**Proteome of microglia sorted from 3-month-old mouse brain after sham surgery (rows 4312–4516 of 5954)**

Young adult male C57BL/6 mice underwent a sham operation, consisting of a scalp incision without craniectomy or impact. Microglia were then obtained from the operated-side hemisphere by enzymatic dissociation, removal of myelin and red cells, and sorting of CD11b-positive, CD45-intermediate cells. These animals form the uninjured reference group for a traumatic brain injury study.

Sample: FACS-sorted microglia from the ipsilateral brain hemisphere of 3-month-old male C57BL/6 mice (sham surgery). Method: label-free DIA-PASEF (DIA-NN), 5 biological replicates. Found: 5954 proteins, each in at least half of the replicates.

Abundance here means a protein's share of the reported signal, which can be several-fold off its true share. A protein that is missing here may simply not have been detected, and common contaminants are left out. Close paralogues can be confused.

4312. Cwc25 | 22 ppm
4313. Akt1s1 | 22 ppm, seen in 4 of 5
4314. Utp6 | 22 ppm
4315. Ilvbl | 22 ppm
4316. Golm2 | 22 ppm, seen in 4 of 5
4317. Ddx59 | 22 ppm
4318. Med17 | 22 ppm
4319. Ube2j2 | 22 ppm, seen in 3 of 5
4320. Anapc1 | 22 ppm
4321. Itsn1 | 22 ppm, seen in 4 of 5
4322. Poc5 | 22 ppm, seen in 4 of 5
4323. Klf13 | 22 ppm
4324. Ubap2 | 22 ppm, seen in 4 of 5
4325. Rbpj | 22 ppm
4326. Qsox2 | 22 ppm, seen in 3 of 5
4327. Mrpl19 | 22 ppm
4328. Sh3pxd2a | 22 ppm
4329. Bud13 | 22 ppm, seen in 4 of 5
4330. Mtmr3 | 22 ppm
4331. Aimp2 | 22 ppm
4332. Hspa4l | 22 ppm
4333. Noc4l | 22 ppm
4334. Mrpl54 | 22 ppm, seen in 4 of 5
4335. Q3TTL0 (Uncharacterized protein C3orf38 homolog) | 22 ppm, seen in 4 of 5
4336. Bcas3 | 22 ppm, seen in 4 of 5
4337. Iba57 | 22 ppm, seen in 4 of 5
4338. Nt5c2 | 22 ppm
4339. Suz12 | 22 ppm
4340. Prpf40b | 22 ppm, seen in 4 of 5
4341. Pros1 | 22 ppm
4342. Mphosph10 | 22 ppm
4343. Smc6 | 22 ppm
4344. 5730455P16Rik | 22 ppm, seen in 4 of 5
4345. Znf263 | 22 ppm
4346. Wdr89 | 22 ppm, seen in 4 of 5
4347. Araf | 22 ppm
4348. Pm20d2 | 22 ppm
4349. Entpd5 | 22 ppm, seen in 4 of 5
4350. Csnk1a1 | 22 ppm
4351. Rasa1 | 22 ppm
4352. Eml2 | 22 ppm
4353. Evi5 | 22 ppm, seen in 4 of 5
4354. Ipcef1 | 22 ppm, seen in 4 of 5
4355. Slc12a5 | 22 ppm
4356. Rbfox2/Rbfox1 | 22 ppm, seen in 4 of 5
4357. Med12l | 22 ppm, seen in 4 of 5
4358. Get4 | 22 ppm, seen in 4 of 5
4359. Timm21 | 22 ppm
4360. Ghitm | 22 ppm
4361. Cdk12 | 22 ppm, seen in 4 of 5
4362. Tatdn1 | 22 ppm, seen in 4 of 5
4363. Cc2d1a | 22 ppm
4364. Tsr2 | 22 ppm, seen in 4 of 5
4365. Sptlc2 | 22 ppm
4366. Zfyve1 | 22 ppm, seen in 4 of 5
4367. Pygm | 22 ppm
4368. Lrrc40 | 22 ppm, seen in 4 of 5
4369. Mcl1 | 22 ppm, seen in 4 of 5
4370. Nptxr | 22 ppm
4371. Parp2 | 22 ppm, seen in 4 of 5
4372. Ddx31 | 22 ppm
4373. Cdk4 | 22 ppm
4374. Smim20 | 22 ppm, seen in 4 of 5
4375. Lcmt1 | 22 ppm
4376. Hpx | 22 ppm, seen in 4 of 5
4377. Unc119b | 22 ppm
4378. Pip4p1 | 22 ppm, seen in 4 of 5
4379. Taf8 | 21 ppm, seen in 4 of 5
4380. Gadd45gip1 | 21 ppm
4381. Utp15 | 21 ppm, seen in 4 of 5
4382. Ski | 21 ppm, seen in 3 of 5
4383. Hmgcs2 | 21 ppm
4384. Kctd12b | 21 ppm, seen in 3 of 5
4385. Usp47 | 21 ppm
4386. Arid4b | 21 ppm, seen in 4 of 5
4387. Uvrag | 21 ppm
4388. Mrpl53 | 21 ppm, seen in 4 of 5
4389. Ripk2 | 21 ppm, seen in 4 of 5
4390. Lpp | 21 ppm
4391. Lpcat1 | 21 ppm, seen in 4 of 5
4392. Slc37a2 | 21 ppm
4393. Hira | 21 ppm
4394. Mapre3 | 21 ppm, seen in 4 of 5
4395. Irgm2 | 21 ppm
4396. Camkk2 | 21 ppm
4397. Dhx8 | 21 ppm, seen in 4 of 5
4398. Far1 | 21 ppm, seen in 4 of 5
4399. Rgs19 | 21 ppm, seen in 4 of 5
4400. Nsmce3 | 21 ppm
4401. Lrch3 | 21 ppm, seen in 4 of 5
4402. Znf830 | 21 ppm
4403. Jpt1 | 21 ppm, seen in 4 of 5
4404. Lrrc25 | 21 ppm, seen in 4 of 5
4405. Nherf2 | 21 ppm
4406. Emsy | 21 ppm, seen in 3 of 5
4407. Xrn1 | 21 ppm
4408. Msh2 | 21 ppm, seen in 4 of 5
4409. Hmgb3 | 21 ppm
4410. Ak4 | 21 ppm
4411. Ptgr1 | 21 ppm, seen in 4 of 5
4412. Fn1 | 21 ppm
4413. Rrs1 | 21 ppm
4414. Lgals1 | 21 ppm, seen in 4 of 5
4415. Gstt2 | 21 ppm, seen in 4 of 5
4416. Mrpl55 | 21 ppm
4417. Noc2l | 21 ppm
4418. Eif2b5 | 21 ppm
4419. Chdh | 21 ppm, seen in 4 of 5
4420. Ldb1 | 21 ppm, seen in 4 of 5
4421. Mcm3 | 21 ppm, seen in 4 of 5
4422. Edem3 | 21 ppm
4423. Mrpl23 | 21 ppm
4424. Znf280d | 21 ppm, seen in 4 of 5
4425. Cacul1 | 21 ppm
4426. Trappc8 | 21 ppm, seen in 4 of 5
4427. Xiap | 21 ppm
4428. Nfatc2ip | 21 ppm, seen in 4 of 5
4429. Tfcp2 | 21 ppm
4430. Ndc1 | 21 ppm
4431. Ate1 | 21 ppm
4432. Otud4 | 21 ppm
4433. Wdr45b | 21 ppm
4434. Zc3hav1 | 21 ppm, seen in 3 of 5
4435. Nqo2 | 21 ppm, seen in 4 of 5
4436. Mapt | 21 ppm, seen in 4 of 5
4437. Ing1 | 21 ppm
4438. Mrpl1 | 21 ppm, seen in 4 of 5
4439. Nav3 | 21 ppm, seen in 4 of 5
4440. Banp | 21 ppm, seen in 4 of 5
4441. Mios | 21 ppm
4442. Fam120c | 21 ppm, seen in 4 of 5
4443. Atxn1 | 21 ppm, seen in 4 of 5
4444. Mtch2 | 21 ppm
4445. Tgfbrap1 | 21 ppm
4446. Abca1 | 21 ppm
4447. Sumf1 | 21 ppm, seen in 4 of 5
4448. Ctdspl2 | 21 ppm, seen in 4 of 5
4449. Wdr75 | 21 ppm
4450. Ccny | 21 ppm, seen in 4 of 5
4451. Eef1akmt2 | 21 ppm, seen in 4 of 5
4452. Gcfc2 | 21 ppm
4453. Ppme1 | 21 ppm
4454. Wdr45 | 21 ppm
4455. Tagln3 | 20 ppm
4456. Selenos | 20 ppm, seen in 4 of 5
4457. Tprg1l | 20 ppm, seen in 4 of 5
4458. Fam76a | 20 ppm, seen in 4 of 5
4459. Ogfod1 | 20 ppm, seen in 3 of 5
4460. Scg2 | 20 ppm, seen in 4 of 5
4461. Cog3 | 20 ppm, seen in 4 of 5
4462. Ncoa1 | 20 ppm, seen in 4 of 5
4463. Kmt2e | 20 ppm, seen in 4 of 5
4464. Dctpp1 | 20 ppm, seen in 4 of 5
4465. Ctnnbip1 | 20 ppm, seen in 3 of 5
4466. Serinc3 | 20 ppm
4467. Phf8 | 20 ppm, seen in 4 of 5
4468. Gpm6b | 20 ppm
4469. Wars2 | 20 ppm, seen in 4 of 5
4470. Inppl1 | 20 ppm, seen in 4 of 5
4471. Hvcn1 | 20 ppm, seen in 4 of 5
4472. Mindy3 | 20 ppm
4473. Slc12a7 | 20 ppm, seen in 3 of 5
4474. Cyria | 20 ppm
4475. Gpatch11 | 20 ppm, seen in 4 of 5
4476. Nedd4 | 20 ppm, seen in 4 of 5
4477. Atxn7l3b | 20 ppm, seen in 4 of 5
4478. Tspan14 | 20 ppm, seen in 4 of 5
4479. Mon2 | 20 ppm
4480. Brap | 20 ppm, seen in 4 of 5
4481. Oplah | 20 ppm
4482. Rps6kb2 | 20 ppm, seen in 4 of 5
4483. Mtif2 | 20 ppm
4484. Gpatch1 | 20 ppm
4485. Coa7 | 20 ppm, seen in 4 of 5
4486. Arl14ep | 20 ppm, seen in 4 of 5
4487. Pbx2 | 20 ppm, seen in 4 of 5
4488. Tpmt | 20 ppm, seen in 4 of 5
4489. Ubxn2b | 20 ppm, seen in 4 of 5
4490. Clp1 | 20 ppm
4491. Nol11 | 20 ppm
4492. Dnmt1 | 20 ppm
4493. Znf710 | 20 ppm, seen in 4 of 5
4494. Mnt | 20 ppm
4495. Galnt2 | 20 ppm
4496. Alpl | 20 ppm
4497. Tsc22d3 | 20 ppm, seen in 4 of 5
4498. Thumpd2 | 20 ppm, seen in 4 of 5
4499. Ecsit | 20 ppm, seen in 4 of 5
4500. Ttyh1 | 20 ppm, seen in 4 of 5
4501. Gfm1 | 20 ppm, seen in 4 of 5
4502. Tcf3 | 20 ppm, seen in 4 of 5
4503. Smad6 | 20 ppm, seen in 3 of 5
4504. Gcc1 | 20 ppm
4505. Pik3r4 | 20 ppm, seen in 4 of 5
4506. B3galnt1 | 20 ppm
4507. Exoc6b | 20 ppm
4508. Pcid2 | 20 ppm, seen in 4 of 5
4509. Fundc2 | 20 ppm, seen in 4 of 5
4510. Degs1 | 20 ppm
4511. Wdr47 | 20 ppm, seen in 3 of 5
4512. Tia1 | 20 ppm
4513. Mindy1 | 20 ppm, seen in 4 of 5
4514. Tgs1 | 20 ppm, seen in 4 of 5
4515. Mrps10 | 20 ppm
4516. Parp9 | 20 ppm, seen in 4 of 5